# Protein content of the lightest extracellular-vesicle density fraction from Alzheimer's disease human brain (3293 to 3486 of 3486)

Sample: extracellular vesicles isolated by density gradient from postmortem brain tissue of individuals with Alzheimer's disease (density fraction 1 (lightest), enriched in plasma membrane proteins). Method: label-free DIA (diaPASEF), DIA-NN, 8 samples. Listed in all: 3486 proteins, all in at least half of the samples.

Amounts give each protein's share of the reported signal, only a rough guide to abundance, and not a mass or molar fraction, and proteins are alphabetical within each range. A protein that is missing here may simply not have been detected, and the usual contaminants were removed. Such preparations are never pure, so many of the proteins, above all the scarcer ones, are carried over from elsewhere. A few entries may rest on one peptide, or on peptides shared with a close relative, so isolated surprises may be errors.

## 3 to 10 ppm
- ACOT8 – Acyl-coenzyme A thioesterase 8; known location: peroxisome
- AGPAT4 – 1-acyl-sn-glycerol-3-phosphate acyltransferase delta; known location: endoplasmic reticulum
- ANKFY1 – Rabankyrin-5; known location: cytoplasm and endosome membrane
- ANKS1B – Ankyrin repeat and sterile alpha motif domain-containing protein 1B; known location: cytoplasm and nucleus
- ANLN – Anillin; known location: nucleus and cytoplasm
- ANO5 – Anoctamin-5; known location: endoplasmic reticulum and cell membrane
- AP1S2/AP1S1 – AP-1 complex subunit sigma-2; known location: Golgi and cytoplasmic vesicle membrane
- ARAP1 – Arf-GAP with Rho-GAP domain, ANK repeat and PH domain-containing protein 1; known location: cytoplasm and Golgi
- ARHGEF9/SPATA13/ARHGEF4 – Rho guanine nucleotide exchange factor 9; known location: cytoplasm and postsynaptic density
- ARIH1 – E3 ubiquitin-protein ligase ARIH1; known location: cytoplasm and nucleus
- ATL3 – Atlastin-3; known location: endoplasmic reticulum
- B9D2 – B9 domain-containing protein 2; known location: cytoplasm and cytoskeleton
- BAG5 – BAG family molecular chaperone regulator 5
- BCL2L13 – Bcl-2-like protein 13; known location: mitochondrion and nucleus
- BMP2K – BMP-2-inducible protein kinase; known location: nucleus
- BRSK1 – Serine/threonine-protein kinase BRSK1; known location: cytoplasm and nucleus
- C3AR1 – C3a anaphylatoxin chemotactic receptor; known location: cell membrane
- CAMK4 – Calcium/calmodulin-dependent protein kinase type IV; known location: cytoplasm and nucleus
- CARMIL1 – F-actin-uncapping protein LRRC16A; known location: cytoplasm and cytoskeleton
- CD180 – CD180 antigen; known location: cell membrane
- CHMP2A – Charged multivesicular body protein 2a; known location: late endosome membrane and nucleus
- CLSTN3 – Calsyntenin-3; known location: postsynaptic cell membrane and endoplasmic reticulum
- CNNM3 – Metal transporter CNNM3; known location: cell membrane
- CNTN5 – Contactin-5; known location: cell membrane
- COX17 – Cytochrome c oxidase copper chaperone; known location: mitochondrion and cytoplasm
- CPT1C – Palmitoyl thioesterase CPT1C; known location: cell projection and dendrite
- CXCR4 – C-X-C chemokine receptor type 4; known location: cell membrane and cell junction
- CYBC1 – Cytochrome b-245 chaperone 1; known location: endoplasmic reticulum
- DCX/DCLK2 – Neuronal migration protein doublecortin; known location: cytoplasm and cell projection
- DDR1 – Epithelial discoidin domain-containing receptor 1; known location: cell membrane and secreted
- DISP2 – Protein dispatched homolog 2; known location: membrane
- DMXL1 – DmX-like protein 1
- DNASE2 – Deoxyribonuclease-2-alpha; known location: lysosome
- EFNB1 – Ephrin-B1; known location: cell membrane and membrane raft
- EIF1AX – Eukaryotic translation initiation factor 1A, X-chromosomal; known location: cytoplasm
- EIPR1 – EARP and GARP complex-interacting protein 1; known location: Golgi
- EPHB3 – Ephrin type-B receptor 3; known location: cell membrane and cell projection
- ERAP2 – Endoplasmic reticulum aminopeptidase 2; known location: endoplasmic reticulum
- FGFR3 – Fibroblast growth factor receptor 3; known location: cell membrane and cytoplasmic vesicle
- FKBP10 – Peptidyl-prolyl cis-trans isomerase FKBP10; known location: endoplasmic reticulum
- GLMN – Glomulin
- GPRIN3 – G protein-regulated inducer of neurite outgrowth 3
- H2AC4/H2AC25/H2AC6 – Histone H2A type 1-B/E; known location: nucleus and chromosome
- IGKV1-6/IGKV1-17 – Immunoglobulin kappa variable 1-6; known location: secreted and cell membrane
- ITPR2 – Inositol 1,4,5-trisphosphate-gated calcium channel ITPR2; known location: endoplasmic reticulum and cytoplasmic vesicle
- JPT1 – Jupiter microtubule associated homolog 1; known location: nucleus and cytoplasm
- KCNN3 – Small conductance calcium-activated potassium channel protein 3; known location: cell membrane and cytoplasm
- LARP1 – La-related protein 1; known location: cytoplasm and cytoplasmic granule
- LSR – Lipolysis-stimulated lipoprotein receptor; known location: cell membrane and cell junction
- LYPLA2 – Acyl-protein thioesterase 2; known location: cytoplasm
- MAL – Myelin and lymphocyte protein; known location: membrane and cell membrane
- MAN2B1 – Lysosomal alpha-mannosidase; known location: lysosome
- MAP7 – Ensconsin; known location: cytoplasm and perinuclear region
- MARK1 – Serine/threonine-protein kinase MARK1; known location: cell membrane and cytoplasm
- MEGF9 – Multiple epidermal growth factor-like domains protein 9; known location: membrane
- MEST – Mesoderm-specific transcript homolog protein; known location: endoplasmic reticulum
- MPPED2 – Metallophosphoesterase MPPED2
- MT1HL1/MT1H – Metallothionein 1H-like protein 1
- NAA10 – N-alpha-acetyltransferase 10; known location: cytoplasm and nucleus
- NTNG1 – Netrin-G1; known location: cell membrane
- PCSK1 – Neuroendocrine convertase 1; known location: cytoplasmic vesicle and secretory vesicle
- PDCD5 – Programmed cell death protein 5
- PLEKHA1 – Pleckstrin homology domain-containing family A member 1; known location: cytoplasm and cell membrane
- POR – NADPH--cytochrome P450 reductase; known location: endoplasmic reticulum
- PRKDC – DNA-dependent protein kinase catalytic subunit; known location: nucleus and nucleolus
- PROCR – Endothelial protein C receptor; known location: membrane
- PTTG1IP – Pituitary tumor-transforming gene 1 protein-interacting protein; known location: membrane and cytoplasm
- RAB24 – Ras-related protein Rab-24; known location: cytoplasm and cytosol
- RAB43 – Ras-related protein Rab-43; known location: cytoplasmic vesicle and phagosome
- RANGAP1 – Ran GTPase-activating protein 1; known location: cytoplasm and nucleus
- RBKS – Ribokinase; known location: cytoplasm and nucleus
- REEP6 – Receptor expression-enhancing protein 6; known location: endoplasmic reticulum and cytoplasmic vesicle
- REPS2/REPS1 – RalBP1-associated Eps domain-containing protein 2; known location: cytoplasm
- RGS12 – Regulator of G-protein signaling 12; known location: nucleus and cytoplasm
- RHBDF2 – Inactive rhomboid protein 2; known location: endoplasmic reticulum and cell membrane
- RIMOC1 – RAB7A-interacting MON1-CCZ1 complex subunit 1; known location: cytoplasm and cytosol
- ROGDI – Protein rogdi homolog; known location: nucleus and presynapse
- RTRAF – RNA transcription, translation and transport factor protein; known location: nucleus and cytoplasm
- S1PR2 – Sphingosine 1-phosphate receptor 2; known location: cell membrane
- SCAMP2 – Secretory carrier-associated membrane protein 2; known location: Golgi and recycling endosome membrane
- SDR39U1 – Epimerase family protein SDR39U1
- SF1 – Splicing factor 1; known location: nucleus
- SLC13A3 – Na(+)/dicarboxylate cotransporter 3; known location: cell membrane
- SLC19A1 – Reduced folate transporter; known location: cell membrane and apical cell membrane
- SLC25A40 – Mitochondrial glutathione transporter SLC25A40; known location: mitochondrion
- SLC35F3 – Solute carrier family 35 member F3; known location: membrane
- SLC39A14 – Metal cation symporter ZIP14; known location: cell membrane and apical cell membrane
- SMYD5 – Protein-lysine N-trimethyltransferase SMYD5; known location: cytoplasm
- SNPH – Syntaphilin; known location: membrane and synapse
- SNX3 – Sorting nexin-3; known location: early endosome and cytoplasmic vesicle
- SPON1 – Spondin-1; known location: secreted and extracellular space
- SRP72 – Signal recognition particle subunit SRP72; known location: cytoplasm and endoplasmic reticulum
- STARD3NL – STARD3 N-terminal-like protein; known location: late endosome membrane
- STAT3 – Signal transducer and activator of transcription 3; known location: cytoplasm and nucleus
- STT3A – Dolichyl-diphosphooligosaccharide--protein glycosyltransferase subunit STT3A; known location: endoplasmic reticulum
- TAX1BP1 – Tax1-binding protein 1; known location: cytoplasm and mitochondrion
- TGM2 – Protein-glutamine gamma-glutamyltransferase 2; known location: cytoplasm and cytosol
- THUMPD1 – THUMP domain-containing protein 1
- TIMP2 – Metalloproteinase inhibitor 2; known location: secreted
- TLR3 – Toll-like receptor 3; known location: endoplasmic reticulum and endosome membrane
- TMEFF1 – Tomoregulin-1; known location: cell membrane
- TMEM127 – Transmembrane protein 127; known location: cell membrane and cytoplasm
- TMEM181 – Transmembrane protein 181; known location: membrane
- TMEM230 – Transmembrane protein 230; known location: membrane and Golgi
- TMEM231 – Transmembrane protein 231; known location: cell projection and cilium membrane
- TMEM63B – Mechanosensitive cation channel TMEM63B; known location: cell membrane and endoplasmic reticulum
- TRAPPC9 – Trafficking protein particle complex subunit 9; known location: Golgi and endoplasmic reticulum
- U2AF2 – Splicing factor U2AF 65 kDa subunit; known location: nucleus
- UBE2L6 – Ubiquitin/ISG15-conjugating enzyme E2 L6
- UNC5C – Netrin receptor UNC5C; known location: cell membrane and cell surface
- VPS4B – Vacuolar protein sorting-associated protein 4B; known location: late endosome membrane
- WIPF2 – WAS/WASL-interacting protein family member 2; known location: cytoplasm and cytoskeleton
- YTHDF1 – YTH domain-containing family protein 1; known location: cytoplasm and p-body
- ZC3HAV1 – Zinc finger CCCH-type antiviral protein 1; known location: cytoplasm and nucleus
- ZDHHC20 – Palmitoyltransferase ZDHHC20; known location: Golgi and cell membrane
- ZDHHC5 – Palmitoyltransferase ZDHHC5; known location: cell membrane and synapse
- ZZEF1 – Zinc finger ZZ-type and EF-hand domain-containing protein 1

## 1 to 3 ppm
- ABHD14A – Protein ABHD14A; known location: cytoplasm and membrane
- ADRA2A – Alpha-2A adrenergic receptor; known location: cell membrane
- AMZ2 – Archaemetzincin-2
- AP1S1 – AP-1 complex subunit sigma-1A; known location: Golgi and cytoplasmic vesicle membrane
- ARHGAP44 – Rho GTPase-activating protein 44; known location: cell projection and dendritic spine
- ARHGDIB – Rho GDP-dissociation inhibitor 2; known location: cytoplasm and cytosol
- ATG101 – Autophagy-related protein 101; known location: cytoplasm and preautophagosomal structure
- ATL2 – Atlastin-2; known location: endoplasmic reticulum
- CACNB1 – Voltage-dependent L-type calcium channel subunit beta-1; known location: cell membrane and sarcolemma
- CNBP – CCHC-type zinc finger nucleic acid binding protein; known location: nucleus and cytoplasm
- COLEC12 – Collectin-12; known location: membrane
- COQ9 – Ubiquinone biosynthesis protein COQ9, mitochondrial; known location: mitochondrion
- DAGLB – Diacylglycerol lipase-beta; known location: cell membrane
- EFEMP1 – EGF-containing fibulin-like extracellular matrix protein 1; known location: secreted and extracellular space
- ELMO2 – Engulfment and cell motility protein 2; known location: cytoplasm and cytosol
- EMC10 – ER membrane protein complex subunit 10; known location: endoplasmic reticulum and secreted
- EPB41L5 – Band 4.1-like protein 5; known location: cytoplasm and cell junction
- ERG28 – Ergosterol biosynthetic protein 28 homolog; known location: endoplasmic reticulum
- EXOG – Nuclease EXOG, mitochondrial; known location: mitochondrion
- EXTL2 – Exostosin-like 2; known location: endoplasmic reticulum and secreted
- FAM98A – Protein FAM98A
- FAM98B – Protein FAM98B; known location: nucleus and cytoplasm
- FAS – Tumor necrosis factor receptor superfamily member 6; known location: cell membrane and membrane raft
- FCGR2B/FCGR2C – Low affinity immunoglobulin gamma Fc region receptor II-b; known location: cell membrane
- FOCAD – Focadhesin; known location: cell junction and focal adhesion
- GPR155 – Lysosomal cholesterol signaling protein; known location: lysosome
- GPRC5C – G-protein coupled receptor family C group 5 member C; known location: cell membrane and cytoplasmic vesicle membrane
- GTDC1 – tRNA-queuosine alpha-mannosyltransferase; known location: cytoplasm and nucleus
- H2AC11/H2AC7/H2AC20/… – Histone H2A type 1; known location: nucleus and chromosome
- KAZN – Kazrin; known location: cytoplasm and cytoskeleton
- KIF1B/KIF1A – Kinesin-like protein KIF1B; known location: cytoplasm and cytoskeleton
- LEPROT – Leptin receptor gene-related protein; known location: Golgi and endosome membrane
- LIMCH1 – LIM and calponin homology domains-containing protein 1; known location: cytoplasm and cytoskeleton
- MAP7D1 – MAP7 domain-containing protein 1; known location: cytoplasm and cytoskeleton
- MT-CO3 – Cytochrome c oxidase subunit 3; known location: mitochondrion
- MYO1E – Unconventional myosin-Ie; known location: cytoplasm and cytoskeleton
- NMD3 – 60S ribosomal export protein NMD3; known location: cytoplasm and nucleus
- OLFM2 – Noelin-2; known location: secreted and synapse
- OXSM – 3-oxoacyl-[acyl-carrier-protein] synthase, mitochondrial; known location: mitochondrion
- P0DOX2 – Immunoglobulin alpha-2 heavy chain; known location: secreted and cell membrane
- PPP1R12A – Protein phosphatase 1 regulatory subunit 12A; known location: cytoplasm and cytoskeleton
- PTAFR – Platelet-activating factor receptor; known location: cell membrane
- PTRH2 – Peptidyl-tRNA hydrolase 2, mitochondrial; known location: mitochondrion
- PYM1 – Partner of Y14 and mago; known location: cytoplasm and nucleus
- RBBP5 – Retinoblastoma-binding protein 5; known location: nucleus
- RNASET2 – Ribonuclease T2; known location: secreted and lysosome
- RPL31 – Large ribosomal subunit protein eL31; known location: cytoplasm
- SLC35B1 – Solute carrier family 35 member B1; known location: endoplasmic reticulum
- SLC4A2/SLC4A3 – Anion exchange protein 2; known location: apical cell membrane and basolateral cell membrane
- SLITRK1 – SLIT and NTRK-like protein 1; known location: membrane and secreted
- SMAP – Small acidic protein
- SNAPIN – SNARE-associated protein Snapin; known location: membrane and cytoplasm
- SPATA20 – Spermatogenesis-associated protein 20; known location: secreted
- SPECC1 – Cytospin-B; known location: nucleus and membrane
- STK24 – Serine/threonine-protein kinase 24; known location: cytoplasm and nucleus
- SULT1A1 – Sulfotransferase 1A1; known location: cytoplasm
- TMEM145 – Transmembrane protein 145; known location: membrane
- TMEM41B – Transmembrane protein 41B; known location: endoplasmic reticulum and endomembrane system
- TMEM50A – Transmembrane protein 50A; known location: membrane
- TMEM97 – Sigma intracellular receptor 2; known location: rough endoplasmic reticulum membrane and nucleus
- TOR1AIP1 – Torsin-1A-interacting protein 1; known location: nucleus
- TSC22D1 – TSC22 domain family protein 1; known location: cytoplasm and nucleus
- TSPAN3 – Tetraspanin-3; known location: membrane
- TTC21B – Tetratricopeptide repeat protein 21B; known location: cytoplasm and cytoskeleton
- TUBGCP2 – Gamma-tubulin complex component 2; known location: cytoplasm and cytoskeleton
- UBR1 – E3 ubiquitin-protein ligase UBR1; known location: cytoplasm and cytosol
- UBTD2 – Ubiquitin domain-containing protein 2; known location: cytoplasm
- UFSP2 – Ufm1-specific protease 2; known location: endoplasmic reticulum and cytoplasm
- USP39 – Ubiquitin carboxyl-terminal hydrolase 39; known location: nucleus
- VPS13D – Intermembrane lipid transfer protein VPS13D

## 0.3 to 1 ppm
- CDK14/CDK16 – Cyclin-dependent kinase 14; known location: cell membrane and cytoplasm
- GPR143 – G-protein coupled receptor 143; known location: melanosome membrane and lysosome
- LAMTOR5 – Ragulator complex protein LAMTOR5; known location: lysosome and cytoplasm
- PCSK1N – ProSAAS; known location: secreted and Golgi
- SLC9A9 – Sodium/hydrogen exchanger 9; known location: late endosome membrane and early endosome membrane
- TCTN3 – Tectonic-3; known location: membrane
- TSPAN31 – Tetraspanin-31; known location: membrane